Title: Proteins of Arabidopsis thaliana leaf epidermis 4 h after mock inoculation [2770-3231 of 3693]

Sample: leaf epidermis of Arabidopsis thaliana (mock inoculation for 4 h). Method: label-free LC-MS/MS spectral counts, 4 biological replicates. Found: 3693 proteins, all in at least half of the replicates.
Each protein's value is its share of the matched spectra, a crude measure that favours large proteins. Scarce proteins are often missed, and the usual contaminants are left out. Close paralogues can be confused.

Gene	Protein name	Share (ppm)	Seen in
At4g38690	PLC-like phosphodiesterases superfamily protein	60	4/4
STR11	Rhodanese-like domain-containing protein 11, chloroplastic	60	4/4
FKBP16-1	Peptidyl-prolyl cis-trans isomerase FKBP16-1, chloroplastic	60	4/4
PFK1	ATP-dependent 6-phosphofructokinase 1	59	3/4
CID11	Polyadenylate-binding protein-interacting protein 11	59	4/4
UKL1	Uridine/cytidine kinase UKL1, chloroplastic	59	4/4
GLB1	Nitrogen regulatory protein P-II homolog	59	4/4
At3g04480	endoribonucleases	59	4/4
DJ1E	DJ-1 protein homolog E	59	4/4
BGLU25	Probable inactive beta-glucosidase 25	59	4/4
RAPTOR1	Regulatory-associated protein of TOR 1	59	3/4
GC1	Epimerase family protein SDR39U1 homolog, chloroplastic	59	4/4
At1g48610	Putative DNA-binding protein At1g48610	59	4/4
SEC3A	Exocyst complex component SEC3A	59	3/4
LAP3	Leucine aminopeptidase 3, chloroplastic	59	3/4
QUA2	Probable pectin methyltransferase QUA2	59	3/4
MAP2B	Methionine aminopeptidase 2B	59	4/4
At5g37475	Translation initiation factor eIF3 subunit	59	4/4
SIP1-1	Aquaporin SIP1-1	59	4/4
AGM1	Arabinogalactan O-methyltransferase 1	59	3/4
At5g27450	Mevalonate kinase	59	4/4
CYP71B26	Cytochrome P450 71B26	59	3/4
GAPC1	Glyceraldehyde-3-phosphate dehydrogenase GAPC1, cytosolic	59	4/4
At5g67130	PI-PLC X domain-containing protein At5g67130	59	4/4
QCR6-1	Cytochrome b-c1 complex subunit 6-1, mitochondrial	59	4/4
At3g29185	Domain of unknown function (DUF3598)	59	4/4
WHY1	Single-stranded DNA-binding protein WHY1, chloroplastic	59	4/4
DBR1	Lariat debranching enzyme	59	4/4
SSL7	Protein STRICTOSIDINE SYNTHASE-LIKE 7	59	4/4
At4g31340	myosin heavy chain-related	59	4/4
HSR4	Protein HYPER-SENSITIVITY-RELATED 4	59	4/4
At2g21820	unknown protein	59	4/4
SH3P3	SH3 domain-containing protein 3	59	4/4
At2g30620	Histone H1.2	59	4/4
CLC-A	Chloride channel protein CLC-a	59	4/4
WDL5	Protein WVD2-like 5	59	4/4
At5g10460	Haloacid dehalogenase-like hydrolase (HAD) superfamily protein	59	4/4
URE	Urease	59	4/4
EMB2247	Valine--tRNA ligase, chloroplastic/mitochondrial 2	59	4/4
CRWN1	Protein CROWDED NUCLEI 1	59	4/4
TCP22	Transcription factor TCP22	59	3/4
At2g43180	Phosphoenolpyruvate carboxylase family protein	59	4/4
TOM2AH1	Tetraspanin-20	59	4/4
At4g13180	NAD(P)-binding Rossmann-fold superfamily protein	59	3/4
At5g59470	Mannose-P-dolichol utilization defect 1 protein homolog 1	59	4/4
CYP26-2	Peptidyl-prolyl cis-trans isomerase CYP26-2, chloroplastic	59	4/4
CYP89A9	Cytochrome P450 89A9	59	4/4
CYP98A3	Cytochrome P450 98A3	59	4/4
GPX8	Probable glutathione peroxidase 8	59	4/4
FATA2	Oleoyl-acyl carrier protein thioesterase 2, chloroplastic	59	4/4
ZFN1	Zinc finger CCCH domain-containing protein 33	59	3/4
KCS19	3-ketoacyl-CoA synthase 19	59	4/4
At3g02900	unknown protein	59	4/4
At5g11680	FUNCTIONS IN: molecular_function unknown	59	4/4
At1g22430	Alcohol dehydrogenase-like 1	59	4/4
ATTI1	Defensin-like protein 195	59	4/4
At1g15860	Domain of unknown function (DUF298)	59	4/4
At2g21960	unknown protein	59	4/4
GEK1	D-aminoacyl-tRNA deacylase	59	4/4
At5g23920	unknown protein	59	4/4
D2HGDH	D-2-hydroxyglutarate dehydrogenase, mitochondrial	59	4/4
GN	ARF guanine-nucleotide exchange factor GNOM	59	3/4
VPS29	Vacuolar protein sorting-associated protein 29	59	4/4
HPR3	Glyoxylate/hydroxypyruvate reductase HPR3	59	4/4
STL1	Probable glycosyltransferase STELLO1	59	3/4
At5g45510	Probable disease resistance protein At5g45510	59	4/4
KNAT3	Homeobox protein knotted-1-like 3	59	4/4
At3g17900	unknown protein	59	4/4
TTL	Uric acid degradation bifunctional protein TTL	59	4/4
OS9	Protein OS-9 homolog	59	4/4
At3g07320	O-Glycosyl hydrolases family 17 protein	59	4/4
At5g47840	Adenylate kinase 2, chloroplastic	59	4/4
MES9	Methylesterase 9	59	4/4
CRRSP55	Cysteine-rich repeat secretory protein 55	59	4/4
SIRB	Sirohydrochlorin ferrochelatase, chloroplastic	59	4/4
UGE4	UDP-glucose 4-epimerase 4	59	3/4
PNSB2	Photosynthetic NDH subunit of subcomplex B 2, chloroplastic	59	4/4
ACX2	Acyl-coenzyme A oxidase 2, peroxisomal	59	4/4
At3g12050	Aha1 domain-containing protein	59	3/4
At5g38830	Cysteine--tRNA ligase 2, cytoplasmic	59	4/4
CPFTSY	Cell division protein FtsY homolog, chloroplastic	59	4/4
MOR1	Protein MOR1	59	4/4
WHY3	Single-stranded DNA-binding protein WHY3, chloroplastic	59	4/4
CLPF	Clp protease adapter protein ClpF, chloroplastic	59	4/4
CTPA1	Carboxyl-terminal-processing peptidase 1, chloroplastic	59	4/4
At2g34160	Uncharacterized protein At2g34160	59	4/4
At3g16760	Tetratricopeptide repeat (TPR)-like superfamily protein	59	4/4
At5g35200	Putative clathrin assembly protein At5g35200	59	4/4
GET3D	ATPase GET3D, chloroplastic	59	4/4
At3g11930	Adenine nucleotide alpha hydrolases-like superfamily protein	59	4/4
AFB3	Protein AUXIN SIGNALING F-BOX 3	59	4/4
FPGS1	Folylpolyglutamate synthase	59	3/4
OPR2	12-oxophytodienoate reductase 2	59	4/4
MES16	pFDCC methylesterase MES16	59	3/4
AOC3	Allene oxide cyclase 3, chloroplastic	59	4/4
PREP2	Presequence protease 2, chloroplastic/mitochondrial	59	4/4
TIM8	Mitochondrial import inner membrane translocase subunit TIM8	59	3/4
At5g14170	SWI/SNF complex component SNF12 homolog	59	4/4
RPS16-1	Small ribosomal subunit protein bS16cy	59	4/4
VPS54	Vacuolar protein sorting-associated protein 54, chloroplastic	59	4/4
CRR42	Protein CHLORORESPIRATORY REDUCTION 42, chloroplastic	59	4/4
At5g53620	unknown protein	59	4/4
ndhN	NAD(P)H-quinone oxidoreductase subunit N, chloroplastic	59	4/4
EIF2A	Eukaryotic translation initiation factor 2 subunit alpha	59	3/4
At5g03660	Family of unknown function (DUF662)	59	4/4
FC2	Ferrochelatase-2, chloroplastic	59	4/4
COPT5	Copper transporter 5	59	4/4
RPT4A	26S proteasome regulatory subunit 10B homolog A	59	3/4
TUBA6	Tubulin alpha-6 chain	59	4/4
At1g03900	Uncharacterized protein At1g03900	59	4/4
FDC1	Ferredoxin C 1, chloroplastic	59	4/4
At5g19150	ATP-dependent (S)-NAD(P)H-hydrate dehydratase	59	4/4
ADT5	Arogenate dehydratase 5, chloroplastic	59	4/4
AGD14	Probable ADP-ribosylation factor GTPase-activating protein AGD14	59	4/4
RABA1D	Ras-related protein RABA1d	59	4/4
RFNR2	Ferredoxin--NADP reductase, root isozyme 2, chloroplastic	59	4/4
At1g20760	Calcium-binding EF hand family protein	59	4/4
AKR4C9	NADPH-dependent aldo-keto reductase, chloroplastic	59	4/4
RLP51	Receptor-like protein 51	59	4/4
RPL22C	Large ribosomal subunit protein eL22y	59	4/4
ELF5A-1	Eukaryotic translation initiation factor 5A-1	59	3/4
SYD	Chromatin structure-remodeling complex protein SYD	59	3/4
At3g52760	Integral membrane Yip1 family protein	59	4/4
FLAP1	FLUCTUATING-LIGHT-ACCLIMATION protein 1, chloroplastic	59	2/4
At5g18800	NADH dehydrogenase [ubiquinone] 1 alpha subcomplex subunit 8-B	59	2/4
RH37	DEAD-box ATP-dependent RNA helicase 37	59	2/4
CPK7	Calcium-dependent protein kinase 7	59	2/4
VPS33	Vacuolar protein-sorting-associated protein 33 homolog	59	4/4
At3g58180	Deoxyhypusine hydroxylase	59	4/4
At3g02770	Putative 4-hydroxy-4-methyl-2-oxoglutarate aldolase 1	59	4/4
At2g23120	Late embryogenesis abundant protein, group 6	59	4/4
FAR6	Fatty acyl-CoA reductase 6, chloroplastic	59	4/4
RANBP1C	Ran-binding protein 1 homolog c	59	3/4
MNS3	Mannosyl-oligosaccharide 1,2-alpha-mannosidase MNS3	59	4/4
At5g13560	unknown protein	59	4/4
CLPT2	ATP-dependent Clp protease ATP-binding subunit CLPT2, chloroplastic	59	4/4
BG3	Probable glucan endo-1,3-beta-glucosidase BG3	59	3/4
At2g33630	NAD(P)-binding Rossmann-fold superfamily protein	59	4/4
ISPD	2-C-methyl-D-erythritol 4-phosphate cytidylyltransferase, chloroplastic	59	4/4
RBP45A	Polyadenylate-binding protein RBP45A	59	4/4
UBC4	Ubiquitin-conjugating enzyme E2 4	59	4/4
APL2	Glucose-1-phosphate adenylyltransferase large subunit 2, chloroplastic	59	4/4
At3g14620	cytochrome P450, family 72, subfamily A, polypeptide 8	59	3/4
CML42	Calcium-binding protein CML42	59	4/4
ENO1	Enolase 1, chloroplastic	59	3/4
P4H7	Probable prolyl 4-hydroxylase 7	59	3/4
ND1	NADH-ubiquinone oxidoreductase chain 1	59	3/4
At4g10100	Molybdopterin synthase sulfur carrier subunit	59	4/4
At5g41870	Pectin lyase-like superfamily protein	59	4/4
RDL2	Probable cysteine protease RDL2	59	4/4
FIM5	Fimbrin-5	59	3/4
At5g23390	Plant protein of unknown function (DUF639)	59	4/4
At5g22120	unknown protein	59	4/4
At4g28440	Uncharacterized protein At4g28440	58	4/4
HISN2	Histidine biosynthesis bifunctional protein hisIE, chloroplastic	58	4/4
MSL1	Mechanosensitive ion channel protein 1, mitochondrial	58	3/4
At3g23450	unknown protein	58	3/4
PUR3	Phosphoribosylglycinamide formyltransferase, chloroplastic	58	4/4
PBL17	Probable serine/threonine-protein kinase PBL17	58	3/4
MNS2	Mannosyl-oligosaccharide 1,2-alpha-mannosidase MNS2	58	4/4
VPS9A	Vacuolar protein sorting-associated protein 9A	58	4/4
At5g23250	Succinate--CoA ligase [ADP-forming] subunit alpha-2, mitochondrial	58	4/4
At1g56700	Peptidase C15, pyroglutamyl peptidase I-like	58	4/4
MAMYB	Transcription factor MAMYB	58	4/4
At1g57770	FAD/NAD(P)-binding oxidoreductase family protein	58	3/4
At5g61970	signal recognition particle-related / SRP-related	58	4/4
TYRAAT2	Arogenate dehydrogenase 2, chloroplastic	58	4/4
At1g53440	Probable LRR receptor-like serine/threonine-protein kinase At1g53440	58	3/4
At5g51840	unknown protein	58	3/4
SPHK1	Sphingosine kinase 1	58	4/4
RABA5C	Ras-related protein RABA5c	58	4/4
NDC1	Alternative NAD(P)H-ubiquinone oxidoreductase C1, chloroplastic/mitochondrial	58	4/4
At1g69250	Nuclear transport factor 2 (NTF2) family protein with RNA binding (RRM-RBD-RNP motifs) domain	58	4/4
FDC2	Ferredoxin C 2, chloroplastic	58	4/4
CTL1	Chitinase-like protein 1	58	4/4
SYP22	Syntaxin-22	58	4/4
TOL9	TOM1-like protein 9	58	3/4
At5g58770	Dehydrodolichyl diphosphate synthase 2	58	3/4
ATO	Splicing factor SF3a60 homolog	58	4/4
RPS24B	Small ribosomal subunit protein eS24y	58	4/4
At2g01630	Glucan endo-1,3-beta-glucosidase 3	58	4/4
PATROL1	Protein unc-13 homolog	58	3/4
RPS17	Small ribosomal subunit protein uS17c	58	2/4
RABA1C	Ras-related protein RABA1c	58	2/4
4CL1	4-coumarate--CoA ligase 1	58	3/4
CYP71B2	Cytochrome P450 71B2	58	3/4
RICE1	Protein RISC-INTERACTING CLEARING 3'-5' EXORIBONUCLEASE 1	58	3/4
RLP54	Receptor-like protein 54	58	3/4
At2g47710	Adenine nucleotide alpha hydrolases-like superfamily protein	58	3/4
At4g02860	Phenazine biosynthesis PhzC/PhzF protein	58	3/4
MSI2	WD-40 repeat-containing protein MSI2	58	3/4
CFIS2	Pre-mRNA cleavage factor Im 25 kDa subunit 2	58	3/4
At4g17260	Lactate/malate dehydrogenase family protein	58	3/4
At3g23540	alpha/beta-Hydrolases superfamily protein	58	3/4
NPSN13	Novel plant SNARE 13	58	3/4
PIP1-1	Aquaporin PIP1-1	58	3/4
CSLA9	Glucomannan 4-beta-mannosyltransferase 9	58	3/4
TIM44-2	Mitochondrial import inner membrane translocase subunit TIM44-2	58	3/4
At5g04830	Nuclear transport factor 2 (NTF2) family protein	58	3/4
At1g04850	ubiquitin-associated (UBA)/TS-N domain-containing protein	58	3/4
CLC-C	Chloride channel protein CLC-c	58	3/4
CBL3	Calcineurin B-like protein 3	58	3/4
DMR6	Protein DOWNY MILDEW RESISTANCE 6	58	3/4
FSD3	Superoxide dismutase [Fe] 3, chloroplastic	58	3/4
HMT-2	Homocysteine S-methyltransferase 2	58	3/4
LARP1A	La-related protein 1A	58	3/4
NANA	Aspartic proteinase NANA, chloroplast	58	3/4
PAE12	Pectin acetylesterase 12	58	3/4
At3g12760	Defective in cullin neddylation protein	58	3/4
SCPL8	Serine carboxypeptidase-like 8	58	4/4
PDCB1	PLASMODESMATA CALLOSE-BINDING PROTEIN 1	58	4/4
UXS5	UDP-glucuronic acid decarboxylase 5	58	3/4
At1g66250	Glucan endo-1,3-beta-glucosidase 2	58	3/4
HAG2	Histone acetyltransferase type B catalytic subunit	58	3/4
At5g42770	Maf-like protein	58	4/4
PYG7	Tetratricopeptide repeat domain-containing protein PYG7, chloroplastic	58	4/4
GLUTRBP	Glutamyl-tRNA reductase-binding protein, chloroplastic	58	3/4
NFS2	Cysteine desulfurase 1, chloroplastic	58	3/4
ACP4	Acyl carrier protein 4, chloroplastic	58	4/4
HIR1	Hypersensitive-induced response protein 1	58	4/4
At4g29480	Mitochondrial ATP synthase subunit G protein	58	4/4
At5g16400	Thioredoxin F2, chloroplastic	58	4/4
PRMT13	Probable histone-arginine methyltransferase 1.3	58	3/4
PPD5	PsbP domain-containing protein 5, chloroplastic	58	4/4
At1g08370	mRNA-decapping enzyme-like protein	58	4/4
RLPH2	Tyrosine-protein phosphatase RLPH2	58	4/4
SCPL51	Serine carboxypeptidase-like 51	58	4/4
EGC2	EG45-like domain containing protein 2	58	3/4
PUX2	Plant UBX domain-containing protein 2	58	3/4
COX17-1	Cytochrome c oxidase copper chaperone 1	58	3/4
PMAT1	Phenolic glucoside malonyltransferase 1	58	3/4
FER3	Ferritin-3, chloroplastic	58	4/4
TMK1	Receptor protein kinase TMK1	58	3/4
IP5P15	Type II inositol polyphosphate 5-phosphatase 15	58	4/4
CML10	Calmodulin-like protein 10	58	4/4
CRY1	Cryptochrome-1	58	4/4
At2g18770	P-loop containing nucleoside triphosphate hydrolases superfamily protein	58	3/4
At4g32940	Vacuolar-processing enzyme gamma-isozyme	58	4/4
AAP19-2	AP-1 complex subunit sigma-2	58	3/4
VTE1	Tocopherol cyclase, chloroplastic	58	4/4
TET3	Tetraspanin-3	58	4/4
At5g10050	NAD(P)-binding Rossmann-fold superfamily protein	58	4/4
At4g08320	Tetratricopeptide repeat (TPR)-like superfamily protein	58	3/4
SH3P2	SH3 domain-containing protein 2	58	3/4
At2g14610	Pathogenesis-related protein 1	58	3/4
LECRKS1	L-type lectin-domain containing receptor kinase S.1	58	3/4
At4g39420	unknown protein	58	3/4
VTE4	Tocopherol O-methyltransferase, chloroplastic	58	3/4
ATX1	Copper transport protein ATX1	58	3/4
At3g13060	evolutionarily conserved C-terminal region 5	58	3/4
At3g17930	unknown protein	58	3/4
5FCL	5-formyltetrahydrofolate cyclo-ligase, mitochondrial	58	3/4
ASE2	Amidophosphoribosyltransferase 2, chloroplastic	58	2/4
CPK8	Calcium-dependent protein kinase 8	58	2/4
At1g59600	ZCW7	58	2/4
RABG3D	Ras-related protein RABG3d	41	2/4
PSA2	Protein PHOTOSYSTEM I ASSEMBLY 2, chloroplastic	41	2/4
FYPP1	Phytochrome-associated serine/threonine-protein phosphatase 1	41	2/4
PFK4	ATP-dependent 6-phosphofructokinase 4, chloroplastic	40	4/4
At4g12300	cytochrome P450, family 706, subfamily A, polypeptide 4	40	4/4
At3g19990	unknown protein	40	4/4
At4g12790	P-loop containing nucleoside triphosphate hydrolases superfamily protein	40	4/4
At1g23440	Peptidase C15, pyroglutamyl peptidase I-like	40	4/4
At5g18430	GDSL esterase/lipase At5g18430	40	3/4
CYTC-2	Cytochrome c-2	40	4/4
At5g19050	alpha/beta-Hydrolases superfamily protein	40	4/4
GLN1-3	Glutamine synthetase cytosolic isozyme 1-3	40	3/4
TIC	Protein TIME FOR COFFEE	40	4/4
MSR1	Protein MANNAN SYNTHESIS-RELATED 1	40	4/4
CYP71A22	Cytochrome P450 71A22	40	4/4
PAP17	Purple acid phosphatase 17	40	3/4
LCAT1	Lecithin-cholesterol acyltransferase-like 1	40	3/4
CYP71B28	Cytochrome P450 71B28	40	4/4
At2g18110	Elongation factor 1-delta 2	40	4/4
MSR2	Protein MANNAN SYNTHESIS-RELATED 2	40	4/4
ATJ2	Chaperone protein dnaJ 2	40	4/4
At1g36730	Probable eukaryotic translation initiation factor 5-1	40	4/4
SAT3	Serine acetyltransferase 3, mitochondrial	40	4/4
CRWN4	Protein CROWDED NUCLEI 4	40	3/4
SRF7	Protein STRUBBELIG-RECEPTOR FAMILY 7	40	4/4
MOS2	Protein MOS2	40	3/4
ELF5A-3	Eukaryotic translation initiation factor 5A-3	40	4/4
At1g29850	double-stranded DNA-binding family protein	40	4/4
PEX7	Peroxisome biogenesis protein 7	40	4/4
PDX12	Pyridoxal 5'-phosphate synthase-like subunit PDX1.2	40	4/4
STR2	Thiosulfate/3-mercaptopyruvate sulfurtransferase 2	40	4/4
At4g13730	Ypt/Rab-GAP domain of gyp1p superfamily protein	40	4/4
At1g28680	HXXXD-type acyl-transferase family protein	40	4/4
PERK15	Proline-rich receptor-like protein kinase PERK15	40	4/4
TTG1	Protein TRANSPARENT TESTA GLABRA 1	40	4/4
At1g04190	Tetratricopeptide repeat (TPR)-like superfamily protein	40	4/4
CRTISO	Prolycopene isomerase, chloroplastic	40	3/4
At1g06620	1-aminocyclopropane-1-carboxylate oxidase homolog 1	40	3/4
MIRO2	Mitochondrial Rho GTPase 2	40	4/4
SAC8	Phosphoinositide phosphatase SAC8	40	3/4
SYP122	Syntaxin-122	40	4/4
LRR1	Leucine-rich repeat protein 1	40	4/4
LSM2	Sm-like protein LSM2	40	4/4
PVA22	Vesicle-associated protein 2-2	40	4/4
RPL19A	Large ribosomal subunit protein eL19x	40	4/4
AGD6	Probable ADP-ribosylation factor GTPase-activating protein AGD6	40	3/4
LCMT1	Leucine carboxyl methyltransferase 1 homolog	40	4/4
EIF6-2	Eukaryotic translation initiation factor 6-2	40	4/4
LESV	Protein LIKE EARLY STARVATION, chloroplastic	40	4/4
PRA1B1	PRA1 family protein B1	40	4/4
CYP21-4	Peptidyl-prolyl cis-trans isomerase CYP21-4	40	4/4
QUA3	Probable pectin methyltransferase QUA3	40	4/4
PMP22	Peroxisomal membrane protein PMP22	40	4/4
ABC1	Protein ABC transporter 1, mitochondrial	40	3/4
SKL1	Probable inactive shikimate kinase like 1, chloroplastic	40	4/4
PUX1	Plant UBX domain-containing protein 1	40	4/4
At5g62930	GDSL esterase/lipase At5g62930	40	4/4
At1g65220	ARM repeat superfamily protein	40	4/4
At1g14910	Putative clathrin assembly protein At1g14910	40	3/4
RPP2D	Large ribosomal subunit protein P2w	40	4/4
clpP1	Chloroplastic ATP-dependent Clp protease proteolytic subunit 1	40	4/4
At1g10590	Nucleic acid-binding, OB-fold-like protein	40	4/4
At3g22850	Aluminium induced protein with YGL and LRDR motifs	40	4/4
At1g12800	Nucleic acid-binding, OB-fold-like protein	40	4/4
rpoA	DNA-directed RNA polymerase subunit alpha	40	3/4
rpl22	Large ribosomal subunit protein uL22c	40	4/4
PLP2	Patatin-like protein 2	40	4/4
At1g11090	alpha/beta-Hydrolases superfamily protein	40	3/4
At3g07810	RNA-binding (RRM/RBD/RNP motifs) family protein	40	4/4
MS3	5-methyltetrahydropteroyltriglutamate--homocysteine methyltransferase 3, chloroplastic	40	4/4
VPS52	Vacuolar protein sorting-associated protein 52 A	40	4/4
CYS1	Cysteine proteinase inhibitor 1	40	4/4
DCI1	Delta(3,5)-Delta(2,4)-dienoyl-CoA isomerase, peroxisomal	40	3/4
At4g29590	S-adenosyl-L-methionine-dependent methyltransferases superfamily protein	40	4/4
ETFB	Electron transfer flavoprotein subunit beta, mitochondrial	40	4/4
RBG5	Glycine-rich RNA-binding protein 5, mitochondrial	40	4/4
At5g59250	D-xylose-proton symporter-like 3, chloroplastic	40	4/4
At2g39960	Signal peptidase complex subunit 2	40	4/4
IQD31	Protein IQ-DOMAIN 31	40	4/4
KAS2	3-oxoacyl-[acyl-carrier-protein] synthase II, chloroplastic	40	4/4
LQY1	Protein disulfide-isomerase LQY1, chloroplastic	40	4/4
At4g34150	Calcium-dependent lipid-binding (CaLB domain) family protein	40	4/4
At2g01410	NHL domain-containing protein	40	4/4
At2g35450	catalytics	40	4/4
At2g02400	NAD(P)-binding Rossmann-fold superfamily protein	40	4/4
SPS3	Solanesyl diphosphate synthase 3, chloroplastic/mitochondrial	40	4/4
At5g57700	BNR/Asp-box repeat family protein	40	3/4
SCPL46	Serine carboxypeptidase-like 46	40	3/4
At2g32990	Endoglucanase 11	40	4/4
HCF164	Thioredoxin-like protein HCF164, chloroplastic	40	4/4
U2B''	U2 small nuclear ribonucleoprotein B''	40	4/4
MO2	Monooxygenase 2	40	4/4
UGT87A2	UDP-glycosyltransferase 87A2	40	4/4
UGT73B5	UDP-glycosyltransferase 73B5	40	4/4
HISN7	Bifunctional phosphatase IMPL2, chloroplastic	40	4/4
XCT	Protein XAP5 CIRCADIAN TIMEKEEPER	40	3/4
PRT6	E3 ubiquitin-protein ligase PRT6	40	3/4
RIBA2	Monofunctional riboflavin biosynthesis protein RIBA 2, chloroplastic	40	4/4
ACA7	Putative calcium-transporting ATPase 7, plasma membrane-type	40	3/4
OEP24B	Outer envelope pore protein 24B, chloroplastic	40	3/4
SSL10	Protein STRICTOSIDINE SYNTHASE-LIKE 10	40	4/4
HSP70-14	Heat shock 70 kDa protein 14	40	4/4
MFL1	Protein MITOFERRINLIKE 1, chloroplastic	40	4/4
QQT2	GPN-loop GTPase QQT2	40	4/4
At3g03980	NADPH-dependent aldehyde reductase-like protein, chloroplastic	40	4/4
At1g55980	FAD/NAD(P)-binding oxidoreductase family protein	40	4/4
At4g24270	EMBRYO DEFECTIVE 140	40	4/4
RTNLB5	Reticulon-like protein B5	40	4/4
CLMP1	Protein CLMP1	40	4/4
PPC6-1	Probable protein phosphatase 2C 33	40	3/4
ISPF	2-C-methyl-D-erythritol 2,4-cyclodiphosphate synthase, chloroplastic	40	4/4
FLK	Flowering locus K homology domain	40	4/4
At3g04710	ankyrin repeat family protein	40	3/4
At4g24930	Thylakoid lumenal 17.9 kDa protein, chloroplastic	40	4/4
CWINV3	Beta-fructofuranosidase, insoluble isoenzyme CWINV3	40	3/4
DGS1	Protein DGS1, mitochondrial	40	3/4
RABF2B	Ras-related protein RABF2b	40	4/4
At1g64065	Late embryogenesis abundant protein At1g64065	40	4/4
RTNLB3	Reticulon-like protein B3	40	4/4
At5g15910	NAD(P)-binding Rossmann-fold superfamily protein	40	3/4
NRPB1	DNA-directed RNA polymerase II subunit RPB1	40	4/4
PVA42	Vesicle-associated protein 4-2	40	4/4
At4g15790	unknown protein	40	4/4
GSNAP	Gamma-soluble NSF attachment protein	40	4/4
BAM5	Beta-amylase 5	40	4/4
At5g02740	Ribosomal protein S24e family protein	40	4/4
FKBP20-2	Peptidyl-prolyl cis-trans isomerase FKBP20-2, chloroplastic	40	4/4
PAE2	Proteasome subunit alpha type-5-B	40	4/4
MOS11	Protein MODIFIER OF SNC1 11	40	4/4
SAC4	Phosphoinositide phosphatase SAC4	40	4/4
GRXC5	Glutaredoxin-C5, chloroplastic	40	3/4
PLR3	Probable pinoresinol-lariciresinol reductase 3	40	3/4
GAMMACA3	Gamma carbonic anhydrase 3, mitochondrial	40	4/4
At1g30570	Probable receptor-like protein kinase At1g30570	40	4/4
At4g30490	AFG1-like ATPase family protein	40	3/4
At4g08280	Thioredoxin superfamily protein	40	4/4
SRK2H	Serine/threonine-protein kinase SRK2H	40	4/4
PMRT15	Protein arginine N-methyltransferase 1.5	40	4/4
GGP3	Gamma-glutamyl peptidase 3	40	3/4
KOC1	Protein KINASE OF THE OUTER CHLOROPLAST MEMBRANE 1	40	3/4
At4g32590	2Fe-2S ferredoxin-like superfamily protein	40	4/4
ACX1.2	Putative peroxisomal acyl-coenzyme A oxidase 1.2	40	4/4
At2g29290	Tropinone reductase homolog At2g29290	40	4/4
SOBIR1	Leucine-rich repeat receptor-like serine/threonine/tyrosine-protein kinase SOBIR1	40	4/4
At4g32930	unknown protein	40	4/4
At4g32960	unknown protein	40	4/4
HNL	Alpha-hydroxynitrile lyase	40	3/4
At1g36280	L-Aspartase-like family protein	40	3/4
PAD2	Proteasome subunit alpha type-7-B	40	4/4
At5g47890	NADH dehydrogenase [ubiquinone] 1 alpha subcomplex subunit 2	40	4/4
MSI3	WD-40 repeat-containing protein MSI3	40	3/4
GK3	Guanylate kinase 3, chloroplastic	40	4/4
SS2	Starch synthase 2, chloroplastic/amyloplastic	40	4/4
PNSL3	Photosynthetic NDH subunit of lumenal location 3, chloroplastic	40	3/4
GLCAK1	Glucuronokinase 1	40	4/4
APC1	Calcium-dependent mitochondrial ATP-magnesium/phosphate carrier protein 1	40	4/4
At3g05180	GDSL esterase/lipase At3g05180	40	3/4
SYP43	Syntaxin-43	40	3/4
At3g06610	DNA-binding enhancer protein-related	40	4/4
CRR6	Protein CHLORORESPIRATORY REDUCTION 6, chloroplastic	40	3/4
RER2	Protein RETICULATA-RELATED 2, chloroplastic	40	4/4
At3g08840	D-alanine--D-alanine ligase family	40	4/4
At3g09470	UNC93-like protein 3	40	3/4
PUMY	Pseudouridine-5'-phosphate glycosidase	40	4/4
CML49	Probable calcium-binding protein CML49	40	3/4
At1g50020	unknown protein	40	4/4
At3g01060	unknown protein	40	4/4
KPHMT1	3-methyl-2-oxobutanoate hydroxymethyltransferase 1, mitochondrial	40	3/4
At3g15180	ARM repeat superfamily protein	40	4/4
At2g32850	Protein kinase superfamily protein	40	4/4
At5g48370	Thioesterase/thiol ester dehydrase-isomerase superfamily protein	40	4/4
PFD3	Prefoldin subunit 3	40	4/4
At5g55530	Calcium-dependent lipid-binding (CaLB domain) family protein	40	3/4
At5g57040	Lactoylglutathione lyase / glyoxalase I family protein	40	4/4
ACA8	Calcium-transporting ATPase 8, plasma membrane-type	40	4/4
LIL3.2	Light-harvesting complex-like protein 3 isotype 2, chloroplastic	40	4/4
PDLP3	Plasmodesmata-located protein 3	40	4/4
PIS1	CDP-diacylglycerol--inositol 3-phosphatidyltransferase 1	40	4/4
At2g33840	Tyrosine--tRNA ligase 1, cytoplasmic	40	3/4
JMJ21	Lysine-specific demethylase JMJ21	40	4/4
STP14	Sugar transport protein 14	40	4/4
RS2Z33	Serine/arginine-rich splicing factor RS2Z33	40	4/4
KTI4	Kunitz trypsin inhibitor 4	40	4/4
MAP1A	Methionine aminopeptidase 1A	40	3/4
DRT100	DNA damage-repair/toleration protein DRT100	40	3/4
VPS36	Vacuolar protein sorting-associated protein 36	40	3/4
At3g22290	Endoplasmic reticulum vesicle transporter protein	40	4/4
REM1.4	Remorin 1.4	40	4/4
PUX7	Plant UBX domain-containing protein 7	40	3/4
NADKC	Calmodulin calcium-dependent NAD kinase	40	3/4
At3g22520	unknown protein	40	3/4
At1g23100	GroES-like family protein	40	3/4
At3g52390	TatD related DNase	40	3/4
SCYL2A	SCY1-like protein 2 A	40	3/4
NPF8.1	Protein NRT1/ PTR FAMILY 8.1	40	3/4
At3g43540	Protein of unknown function (DUF1350)	40	4/4
CB5-A	Cytochrome b5 isoform A	40	4/4
AP3BA	AP3-complex subunit beta-A	40	3/4
At1g27150	Tetratricopeptide repeat (TPR)-like superfamily protein	40	3/4
CHMP1B	ESCRT-related protein CHMP1B	40	3/4
At5g08180	H/ACA ribonucleoprotein complex subunit 2-like protein	40	3/4
MAPDA	N6-mAMP deaminase	40	3/4
At1g77670	Pyridoxal phosphate (PLP)-dependent transferases superfamily protein	40	3/4
At5g66470	GTPase ERA-like, chloroplastic	40	3/4
At5g19860	Protein of unknown function, DUF538	40	3/4
CIP7	COP1-interacting protein 7	40	3/4
At3g29130	FUNCTIONS IN: molecular_function unknown	40	3/4